LanC-like protein 2 (Lancl2), Rattus norvegicus [Q68FQ9]

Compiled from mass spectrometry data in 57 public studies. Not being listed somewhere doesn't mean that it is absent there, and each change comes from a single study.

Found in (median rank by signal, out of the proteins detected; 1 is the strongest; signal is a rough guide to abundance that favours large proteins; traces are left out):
- frontal cortex [no. 340 of 5800 (2 studies, 310 to 380)]
- medial amygdala [no. 520 of 4500 (1 study)]
- medial prefrontal cortex [no. 540 of 4500 (1 study)]
- neocortex [no. 530 of 3300 (1 study)]
- cortical neurons [no. 570 of 3300 (2 studies, 490 to 650)]
- hippocampus [no. 680 of 4200 (10 studies, middle half 650 to 780)]
- neurointermediate lobe of pituitary [no. 930 of 7400 (2 studies, 890 to 980)]
- INS-1E cells [no. 1200 of 10000 (1 study)]
- nucleus accumbens [no. 940 of 5900 (2 studies, 640 to 1200)]
- Sertoli cells [no. 910 of 4400 (1 study)]
- spermatids [no. 960 of 4200 (1 study)]
- spermatocytes [no. 1000 of 4300 (1 study)]
- brain [no. 890 of 3300 (5 studies, 600 to 1500)]
- cerebral cortex [no. 1100 of 3900 (1 study)]
- testis [no. 1200 of 4400 (2 studies, 920 to 1500)]
- trigeminal ganglion [no. 1300 of 4800 (1 study)]
- cerebellum molecular layer [no. 1600 of 5100 (1 study)]
- right ventricle [no. 1700 of 5300 (1 study)]
- ovary [no. 1200 of 2400 (1 study)]
- right atrium [no. 1900 of 5700 (1 study)]
- left atrium [no. 2000 of 5600 (1 study)]
- spinal cord [no. 2200 of 6700 (2 studies, 2200 to 2300)]
- left ventricle [no. 2000 of 5400 (1 study)]
- lung [no. 2400 of 7600 (2 studies, 2100 to 2700)]
- PC12 cells [no. 1800 of 3900 (1 study)]
- thymus [no. 1800 of 3800 (1 study)]
- primitive heart tube [no. 2500 of 7100 (1 study)]
- cerebellar white matter [no. 2200 of 4900 (1 study)]
- liver [no. 2000 of 4100 (3 studies, 1900 to 3200)]
- heart left ventricle [no. 1900 of 3600 (2 studies, 1800 to 2000)]
- heart primordium [no. 2700 of 7200 (1 study)]
- kidney [no. 2900 of 7300 (3 studies, 2500 to 3800)]
- cultured neuronal cells [no. 2700 of 6300 (1 study)]
- NR8383 cells [no. 2600 of 6000 (1 study)]
- RCS cells [no. 2200 of 3400 (1 study)]
- INS-1 cells [no. 2600 of 4600 (1 study)]
- heart [no. 2600 of 4500 (4 studies, 2500 to 2800)]
- skeletal muscle [no. 2400 of 3400 (1 study)]
- submandibular gland [no. 2800 of 4700 (1 study)]
- cardiomyocytes [no. 3200 of 5500 (1 study)]
- glomerulus [no. 4200 of 6200 (1 study)]

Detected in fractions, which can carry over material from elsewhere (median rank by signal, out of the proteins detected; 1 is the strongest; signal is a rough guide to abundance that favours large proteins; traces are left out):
- frontal cortex, synaptosomes [no. 360 of 6700 (1 study)]
- brain, synaptic vesicles [no. 370 of 3200 (1 study)]
- INS-1E cells, cytoplasm [no. 610 of 6800 (1 study)]
- hippocampus, synaptoneurosomes [no. 510 of 3800 (1 study)]
- cultured neuronal cells, culture medium [no. 620 of 2900 (1 study)]
- striatum, membranes [no. 680 of 2400 (1 study)]

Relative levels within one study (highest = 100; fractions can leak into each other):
- testis 100, skeletal muscle 22, lung 21, kidney 21
- fractions of INS-1E cells: cytoplasm 100, whole 36, membranes 9, nucleus 4

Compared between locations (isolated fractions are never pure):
- Rattus norvegicus brain; synaptic vesicle fraction vs synaptosome fraction: 4.7-fold lower (n=3)
- Rattus norvegicus; brain vs liver: quantified only in brain (n=3)
- Rattus norvegicus INS-1E cells; cytoplasm vs total lysate: 2.2-fold higher (n=3)
- Rattus norvegicus INS-1E cells; membrane fraction vs total lysate: 4.9-fold lower (n=3)
- Rattus norvegicus INS-1E cells; nucleus vs total lysate: 9.1-fold lower (n=3)
- Rattus norvegicus; testis vs kidney: 4.9-fold higher (n=4)